ndhJ – NAD(P)H-quinone oxidoreductase subunit J, chloroplastic, Arabidopsis thaliana [P56754]

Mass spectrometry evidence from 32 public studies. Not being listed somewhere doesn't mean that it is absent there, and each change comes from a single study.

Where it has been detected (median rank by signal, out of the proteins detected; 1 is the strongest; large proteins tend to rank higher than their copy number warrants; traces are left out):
- leaf	#1100 of 2600 (7 studies, 640 to 1800)
- rosette	#1800 of 4600 (2 studies, 1700 to 1800)
- seedling	#1900 of 5000 (10 studies, middle half 1600 to 3000)
- shoot	#1800 of 4100 (4 studies, 1100 to 2800)
- whole plant	#2000 of 4800 (4 studies, 1400 to 3200)

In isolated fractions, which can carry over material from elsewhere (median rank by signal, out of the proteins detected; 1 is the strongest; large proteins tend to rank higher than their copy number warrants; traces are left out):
- shoot, thylakoids	#150 of 2600 (1 study)
- leaf, thylakoid membranes	#320 of 1100 (3 studies, 300 to 410)
- leaf, chloroplasts	#400 of 1400 (1 study)
- chloroplasts	#870 of 3700 (1 study)

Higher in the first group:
- whole seedlings of Arabidopsis thaliana Col-0 grown 3 days in the dark; 72 h white light vs 0 h (etiolated): 5-fold (n=3)
- whole seedlings of Arabidopsis thaliana Col-0 grown 3 days in the dark; 96 h white light vs 0 h (etiolated): 5.4-fold (n=3)
- Arabidopsis thaliana Col-0 plants; nitrogen starvation vs control with nitrogen: 1.7-fold (n=4)
- Arabidopsis thaliana plants; nitrogen starvation vs control with nitrogen, in atg8 nine-gene mutant: 1.6-fold (n=4)

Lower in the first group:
- leaves of 28-day-old Arabidopsis thaliana plants; pNHP1 line vs wild type: 1.8-fold (n=3)
- leaves of 28-day-old Arabidopsis thaliana plants; pNHP2 line vs wild type: 1.8-fold (n=3)
- rosettes of Arabidopsis thaliana Col-0 plants grown in 12 h light/12 h dark; 90 min twilight vs 0 min twilight in wild type: 1.8-fold (n=4)
- whole Arabidopsis thaliana plants; var1-1 mutant vs wild type, under cold stress at 12 °C: quantified only in WT cold (n=3)
- shoots of 14-day-old Arabidopsis thaliana seedlings grown on MS Gelzan plates; proUBQ10::sfGFP-MfnG (OMY-producing) vs wild type: 1.9-fold (n=3)
- Arabidopsis thaliana Col-0 plants; carbon starvation vs control with carbon: 1.7-fold (n=4)
- Arabidopsis thaliana plants; carbon starvation vs control with carbon, in atg5 knockout: 1.7-fold (n=4)
- Arabidopsis thaliana plants; carbon starvation vs control with carbon, in atg7 knockout: 1.6-fold (n=4)
- Arabidopsis thaliana plants; carbon starvation vs control with carbon, in atg8 nine-gene mutant: 1.8-fold (n=4)